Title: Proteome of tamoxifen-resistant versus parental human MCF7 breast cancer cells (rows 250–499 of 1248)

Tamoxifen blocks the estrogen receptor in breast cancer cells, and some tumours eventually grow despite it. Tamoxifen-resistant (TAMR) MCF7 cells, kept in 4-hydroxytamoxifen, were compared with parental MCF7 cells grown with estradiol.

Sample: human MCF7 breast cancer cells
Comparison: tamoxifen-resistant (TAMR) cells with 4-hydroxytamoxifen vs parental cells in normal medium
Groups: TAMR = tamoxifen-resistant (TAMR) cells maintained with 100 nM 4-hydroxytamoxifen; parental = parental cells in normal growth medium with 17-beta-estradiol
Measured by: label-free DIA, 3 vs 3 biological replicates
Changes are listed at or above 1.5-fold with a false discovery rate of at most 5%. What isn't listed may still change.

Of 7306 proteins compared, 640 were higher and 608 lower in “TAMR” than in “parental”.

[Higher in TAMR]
gene	protein name	factor	q
MB	Myoglobin	3.1×	0.003
CD9	CD9 antigen	3.1×	2e-05
KIF5C	Kinesin heavy chain isoform 5C	3.1×	0.001
ESR1	Estrogen receptor	3.1×	0.001
SLC7A6	Y+L amino acid transporter 2	3.1×	0.002
FOXP1	Forkhead box protein P1	3.1×	0.001
CNNM1	Metal transporter CNNM1	3×	0.003
SGSM3	Small G protein signaling modulator 3	3×	0.03
IGSF3	Immunoglobulin superfamily member 3	2.9×	0.0003
FUNDC2	FUN14 domain-containing protein 2	2.9×	4e-05
TCP11L1	T-complex protein 11-like protein 1	2.9×	0.0003
MECP2	Methyl-CpG-binding protein 2	2.9×	0.0006
ABCC4	ATP-binding cassette sub-family C member 4	2.9×	8e-05
AR	Androgen receptor	2.9×	0.0004
RDH10	Retinol dehydrogenase 10	2.8×	0.0006
BASP1	Brain acid soluble protein 1	2.8×	0.005
PLEKHA7	Pleckstrin homology domain-containing family A member 7	2.8×	0.0002
PABIR2	PABIR family member 2	2.8×	0.001
DNAJC16	DnaJ homolog subfamily C member 16	2.8×	0.002
TAPT1	Transmembrane anterior posterior transformation protein 1 homolog	2.8×	0.0002
LXN	Latexin	2.8×	0.0003
MMUT	Methylmalonyl-CoA mutase, mitochondrial	2.8×	2e-05
NR1H2	Oxysterols receptor LXR-beta	2.8×	0.01
TFAP2A	Transcription factor AP-2-alpha	2.8×	0.0008
PTGFRN	Prostaglandin F2 receptor negative regulator	2.8×	2e-05
RAB20	Ras-related protein Rab-20	2.8×	0.001
ZNF384	Zinc finger protein 384	2.7×	0.0002
PGM5	Phosphoglucomutase-like protein 5	2.7×	0.0001
L3HYPDH	Trans-3-hydroxy-L-proline dehydratase	2.7×	0.0006
LCP1	Plastin-2	2.7×	0.02
ROR2	Tyrosine-protein kinase transmembrane receptor ROR2	2.7×	0.004
AMACR	Alpha-methylacyl-CoA racemase	2.7×	0.008
MICA	MHC class I polypeptide-related sequence A	2.7×	0.005
PRKCA	Protein kinase C alpha type	2.7×	0.004
ATPSCKMT	ATP synthase subunit C lysine N-methyltransferase	2.7×	0.05
PSMB9	Proteasome subunit beta type-9	2.7×	0.04
NXT2	NTF2-related export protein 2	2.6×	0.01
DCDC2	Doublecortin domain-containing protein 2	2.6×	0.0003
AIF1L	Allograft inflammatory factor 1-like	2.6×	5e-05
WLS	Protein wntless homolog	2.6×	0.01
ALAD	Delta-aminolevulinic acid dehydratase	2.6×	1e-05
BCL3	B-cell lymphoma 3 protein	2.6×	0.0006
PTMS	Parathymosin	2.6×	0.001
SMPD1	Sphingomyelin phosphodiesterase	2.6×	0.007
SYNGR1	Synaptogyrin-1	2.6×	0.0003
NSDHL	Sterol-4-alpha-carboxylate 3-dehydrogenase, decarboxylating	2.6×	6e-06
CRACR2A	EF-hand calcium-binding domain-containing protein 4B	2.6×	0.0004
BCAP31	B-cell receptor-associated protein 31	2.5×	4e-06
NNT	NAD(P) transhydrogenase, mitochondrial	2.5×	8e-06
ELF3	ETS-related transcription factor Elf-3	2.5×	0.002
ZKSCAN8	Zinc finger protein with KRAB and SCAN domains 8	2.5×	0.005
ZFAND3	AN1-type zinc finger protein 3	2.5×	0.001
TRAF5	TNF receptor-associated factor 5	2.5×	0.03
CHN1	N-chimaerin	2.5×	0.007
TMEM97	Sigma intracellular receptor 2	2.5×	0.02
KLC4	Kinesin light chain 4	2.5×	0.0009
UGDH	UDP-glucose 6-dehydrogenase	2.5×	0.001
FAM50A	Protein FAM50A	2.5×	2e-05
NCBP2AS2	Protein NCBP2AS2	2.5×	0.004
SLC25A46	Mitochondrial outer membrane protein SLC25A46	2.5×	0.009
TRIM16L	Tripartite motif-containing protein 16-like protein	2.5×	0.0008
ATP8B1	Phospholipid-transporting ATPase IC	2.5×	0.001
HMGA1	High mobility group protein HMG-I/HMG-Y	2.4×	0.0008
PRKCD	Protein kinase C delta type	2.4×	3e-05
PDP1	[Pyruvate dehydrogenase [acetyl-transferring]]-phosphatase 1, mitochondrial	2.4×	0.0001
POTEI	POTE ankyrin domain family member I	2.4×	0.02
STAG2	Cohesin subunit SA-2	2.4×	2e-05
NIBAN2	Protein Niban 2	2.4×	2e-05
TACC1	Transforming acidic coiled-coil-containing protein 1	2.4×	0.0002
VAMP7	Vesicle-associated membrane protein 7	2.4×	0.0003
ERGIC1	Endoplasmic reticulum-Golgi intermediate compartment protein 1	2.4×	0.0007
NQO1	NAD(P)H dehydrogenase [quinone] 1	2.4×	3e-05
KEAP1	Kelch-like ECH-associated protein 1	2.4×	3e-05
VPS37B	Vacuolar protein sorting-associated protein 37B	2.4×	0.0004
LTBR	Tumor necrosis factor receptor superfamily member 3	2.4×	0.003
NIPSNAP3A	Protein NipSnap homolog 3A	2.4×	0.001
DOCK9	Dedicator of cytokinesis protein 9	2.4×	0.0003
DENND4A	C-myc promoter-binding protein	2.3×	0.001
TPI1	Triosephosphate isomerase	2.3×	1e-05
NPTXR	Neuronal pentraxin receptor	2.3×	0.01
RIDA	2-iminobutanoate/2-iminopropanoate deaminase	2.3×	7e-06
SLC12A2	Solute carrier family 12 member 2	2.3×	2e-05
C15orf61	Uncharacterized protein C15orf61	2.3×	0.0006
PHKB	Phosphorylase b kinase regulatory subunit beta	2.3×	0.0003
IRAK1	Interleukin-1 receptor-associated kinase 1	2.3×	0.002
CTSL	Procathepsin L	2.3×	0.0003
SLC25A39	Mitochondrial glutathione transporter SLC25A39	2.3×	0.02
GALNT10	Polypeptide N-acetylgalactosaminyltransferase 10	2.3×	0.002
CADPS2	Calcium-dependent secretion activator 2	2.3×	0.007
RTL8A	Retrotransposon Gag-like protein 8A	2.3×	0.004
SVIL	Supervillin	2.3×	8e-05
PREX1	Phosphatidylinositol 3,4,5-trisphosphate-dependent Rac exchanger 1 protein	2.3×	5e-05
CAMK2D	Calcium/calmodulin-dependent protein kinase type II subunit delta	2.3×	0.009
LMO4	LIM domain transcription factor LMO4	2.3×	0.04
PPFIBP2	Liprin-beta-2	2.3×	0.0008
TFPI	Tissue factor pathway inhibitor	2.3×	0.01
PRCP	Lysosomal Pro-X carboxypeptidase	2.3×	6e-05
CHCHD4	Mitochondrial intermembrane space import and assembly protein 40	2.3×	1e-05
SLC44A1	Choline transporter-like protein 1	2.2×	6e-05
HMGB3	High mobility group protein B3	2.2×	0.0007
FNBP1	Formin-binding protein 1	2.2×	0.0006
ABCC5	ATP-binding cassette sub-family C member 5	2.2×	0.0006
COX17	Cytochrome c oxidase copper chaperone	2.2×	0.03
MCEE	Methylmalonyl-CoA epimerase, mitochondrial	2.2×	0.005
TACSTD2	Tumor-associated calcium signal transducer 2	2.2×	0.0002
ING4	Inhibitor of growth protein 4	2.2×	0.003
PTPN6	Tyrosine-protein phosphatase non-receptor type 6	2.2×	0.0004
CD46	Membrane cofactor protein	2.2×	0.0008
USP20	Ubiquitin carboxyl-terminal hydrolase 20	2.2×	0.04
ASAP1	Arf-GAP with SH3 domain, ANK repeat and PH domain-containing protein 1	2.2×	0.0002
MTMR1	Phosphatidylinositol-3-phosphate phosphatase MTMR1	2.2×	3e-05
TAP2	Antigen peptide transporter 2	2.2×	0.002
OXCT1	Succinyl-CoA:3-ketoacid coenzyme A transferase 1, mitochondrial	2.2×	6e-05
HPDL	4-hydroxyphenylpyruvate dioxygenase-like protein	2.2×	0.0002
NFAT5	Nuclear factor of activated T-cells 5	2.2×	0.02
BRSK2	Serine/threonine-protein kinase BRSK2	2.2×	0.006
SCPEP1	Retinoid-inducible serine carboxypeptidase	2.1×	0.0009
GDI1	Rab GDP dissociation inhibitor alpha	2.1×	3e-05
TRIM16	Tripartite motif-containing protein 16	2.1×	0.0004

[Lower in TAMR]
gene	name	factor	q
HOMER2	Homer protein homolog 2	3.4×	8e-05
MICALL2	MICAL-like protein 2	3.4×	0.0003
NECTIN4	Nectin-4	3.4×	0.0004
OAS3	2'-5'-oligoadenylate synthase 3	3.3×	0.002
PLXDC2	Plexin domain-containing protein 2	3.3×	0.001
TPD52L1	Tumor protein D53	3.3×	1e-05
KDELR3	ER lumen protein-retaining receptor 3	3.3×	0.007
EPHA1	Ephrin type-A receptor 1	3.2×	0.001
MAN1A1	Mannosyl-oligosaccharide 1,2-alpha-mannosidase IA	3.2×	0.02
MARCKS	Myristoylated alanine-rich C-kinase substrate	3.2×	2e-05
SLC2A1	Solute carrier family 2, facilitated glucose transporter member 1	3.2×	5e-05
TTYH3	Protein tweety homolog 3	3.2×	0.0006
TPBG	Trophoblast glycoprotein	3.2×	5e-06
FKBP11	Peptidyl-prolyl cis-trans isomerase FKBP11	3.1×	0.0003
NEIL2	Endonuclease 8-like 2	3.1×	0.002
CAMK2B	Calcium/calmodulin-dependent protein kinase type II subunit beta	3.1×	0.005
CTSD	Cathepsin D	3.1×	7e-06
TMT1B	Thiol S-methyltransferase TMT1B	3.1×	0.0001
NEK9	Serine/threonine-protein kinase Nek9	3.1×	0.0006
OGDHL	2-oxoglutarate dehydrogenase-like, mitochondrial	3×	0.0009
PFKFB2	6-phosphofructo-2-kinase/fructose-2,6-bisphosphatase 2	3×	0.0004
TFAP2C	Transcription factor AP-2 gamma	3×	1e-05
ETHE1	Persulfide dioxygenase ETHE1, mitochondrial	3×	9e-05
CD44	CD44 antigen	3×	0.0005
NAB2	NGFI-A-binding protein 2	3×	2e-05
GSN	Gelsolin	3×	0.0009
ECI2	Enoyl-CoA delta isomerase 2	2.9×	2e-05
INF2	Inverted formin-2	2.9×	4e-05
PTGR1	Prostaglandin reductase 1	2.9×	6e-05
FDFT1	Squalene synthase	2.9×	1e-05
AP1S2	AP-1 complex subunit sigma-2	2.9×	4e-05
MYOF	Myoferlin	2.9×	7e-05
PLSCR1	Phospholipid scramblase 1	2.8×	0.001
CCND1	G1/S-specific cyclin-D1	2.8×	6e-05
UBL3	Ubiquitin-like protein 3	2.8×	2e-05
ANXA1	Annexin A1	2.8×	0.001
SRC	Proto-oncogene tyrosine-protein kinase Src	2.8×	3e-05
ADSS1	Adenylosuccinate synthetase isozyme 1	2.8×	0.008
TST	Thiosulfate sulfurtransferase	2.8×	1e-05
TSTD1	Thiosulfate:glutathione sulfurtransferase	2.8×	0.0008
FDXR	NADPH:adrenodoxin oxidoreductase, mitochondrial	2.8×	6e-05
CALD1	Caldesmon	2.8×	0.0007
COL18A1	Collagen alpha-1(XVIII) chain	2.7×	0.03
SCD5	Stearoyl-CoA desaturase 5	2.7×	0.02
APOE	Apolipoprotein E	2.7×	0.0006
GCHFR	GTP cyclohydrolase 1 feedback regulatory protein	2.7×	0.0009
HSPA2	Heat shock-related 70 kDa protein 2	2.7×	0.0003
ITPK1	Inositol-tetrakisphosphate 1-kinase	2.7×	5e-06
UNC119	Protein unc-119 homolog A	2.7×	3e-05
RALGPS2	Ras-specific guanine nucleotide-releasing factor RalGPS2	2.6×	0.0008
CEBPB	CCAAT/enhancer-binding protein beta	2.6×	6e-05
CTH	Cystathionine gamma-lyase	2.6×	0.008
FLNB	Filamin-B	2.6×	2e-05
CAP2	Adenylyl cyclase-associated protein 2	2.6×	8e-05
IFI30	Gamma-interferon-inducible lysosomal thiol reductase	2.6×	0.002
N4BP3	NEDD4-binding protein 3	2.6×	9e-05
EVL	Ena/VASP-like protein	2.5×	0.01
CD81	CD81 antigen	2.5×	4e-05
DCLK1	Serine/threonine-protein kinase DCLK1	2.5×	0.001
LIN7A	Protein lin-7 homolog A	2.5×	5e-05
CAPG	Macrophage-capping protein	2.5×	0.002
KLRG2	Killer cell lectin-like receptor subfamily G member 2	2.5×	0.04
TUBB6	Tubulin beta-6 chain	2.5×	0.0001
DEGS2	Sphingolipid delta(4)-desaturase/C4-monooxygenase DES2	2.5×	0.008
PYCARD	Apoptosis-associated speck-like protein containing a CARD	2.5×	1e-05
IGSF8	Immunoglobulin superfamily member 8	2.5×	0.0005
GPX4	Phospholipid hydroperoxide glutathione peroxidase GPX4	2.5×	0.0002
GFRA1	GDNF family receptor alpha-1	2.4×	0.0004
OSBPL1A	Oxysterol-binding protein-related protein 1	2.4×	0.0002
KCTD15	BTB/POZ domain-containing protein KCTD15	2.4×	0.0003
ANXA9	Annexin A9	2.4×	0.0008
TP53I3	Quinone oxidoreductase PIG3	2.4×	0.0001
TTC7A	Tetratricopeptide repeat protein 7A	2.4×	0.0007
SNX8	Sorting nexin-8	2.4×	0.0002
SPHK1	Sphingosine kinase 1	2.3×	0.001
ACAD11	Acyl-CoA dehydrogenase family member 11	2.3×	0.02
GLUL	Glutamine synthetase	2.3×	0.0003
IRS1	Insulin receptor substrate 1	2.3×	0.0004
SLC19A2	Thiamine transporter 1	2.3×	0.04
RPS6KA3	Ribosomal protein S6 kinase alpha-3	2.3×	8e-05
RAB19	Ras-related protein Rab-19	2.3×	0.002
SP110	Sp110 nuclear body protein	2.3×	0.04
NUDT6	Nucleoside diphosphate-linked moiety X motif 6	2.3×	0.001
KCTD12	BTB/POZ domain-containing protein KCTD12	2.3×	4e-05
HAGHL	Hydroxyacylglutathione hydrolase-like protein	2.3×	0.04
KHK	Ketohexokinase	2.3×	0.0005
SLC25A18	Mitochondrial glutamate carrier 2	2.3×	0.007
TYMS	Thymidylate synthase	2.3×	0.0001
BMPR1A	Bone morphogenetic protein receptor type-1A	2.3×	0.02
IRF6	Interferon regulatory factor 6	2.3×	0.0007
MAGED4	Melanoma-associated antigen D4	2.3×	0.003
GPRASP2	G-protein coupled receptor-associated sorting protein 2	2.3×	0.008
ISYNA1	Inositol-3-phosphate synthase 1	2.3×	3e-05
TMEM184A	Transmembrane protein 184A	2.3×	0.003
EPS8	Epidermal growth factor receptor kinase substrate 8	2.2×	0.0002
GPC1	Glypican-1	2.2×	0.02
TTC39B	Tetratricopeptide repeat protein 39B	2.2×	0.005
HIP1	Huntingtin-interacting protein 1	2.2×	0.001
HYAL2	Hyaluronidase-2	2.2×	0.002
CYBA	Cytochrome b-245 light chain	2.2×	0.001
TACC2	Transforming acidic coiled-coil-containing protein 2	2.2×	0.0004
ME2	NAD-dependent malic enzyme, mitochondrial	2.2×	3e-05
DNA2	DNA replication ATP-dependent helicase/nuclease DNA2	2.2×	0.0007
GPSM2	G-protein-signaling modulator 2	2.2×	0.009
MYH14	Myosin-14	2.2×	6e-05
SULT1A3/SULT1A4	Sulfotransferase 1A3	2.1×	0.009
CAD	Multifunctional protein CAD	2.1×	0.0004
FABP5	Fatty acid-binding protein 5	2.1×	5e-05
TLE1	Transducin-like enhancer protein 1	2.1×	0.01
ETNK1	Ethanolamine kinase 1	2.1×	0.001
FAM114A1	Protein NOXP20	2.1×	0.01
SEC24D	Protein transport protein Sec24D	2.1×	0.0003
HPCAL1	Hippocalcin-like protein 1	2.1×	0.0001
MARVELD2	MARVEL domain-containing protein 2	2.1×	0.002
SLC25A21	Mitochondrial 2-oxodicarboxylate carrier	2.1×	0.004
ETNK2	Ethanolamine kinase 2	2.1×	0.002
GLUD2	Glutamate dehydrogenase 2, mitochondrial	2.1×	0.0009

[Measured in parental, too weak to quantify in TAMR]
gene	protein	replicates detected
AMN1	Protein AMN1 homolog	3/3
LARGE1	Xylosyl- and glucuronyltransferase LARGE1	3/3
IRF5	Interferon regulatory factor 5	3/3
B9D1	B9 domain-containing protein 1	3/3
CYP4F11	Cytochrome P450 4F11	3/3
DPYSL5	Dihydropyrimidinase-related protein 5	3/3
PLXNA4	Plexin-A4	3/3
LYPD6B	Ly6/PLAUR domain-containing protein 6B	3/3
GPAT3	Glycerol-3-phosphate acyltransferase 3	3/3
RPS6KA6	Ribosomal protein S6 kinase alpha-6	3/3
SMARCD3	SWI/SNF-related matrix-associated actin-dependent regulator of chromatin subfamily D member 3	3/3
SP4	Transcription factor Sp4	3/3
EFNB1	Ephrin-B1	3/3
ZNF114	Zinc finger protein 114	3/3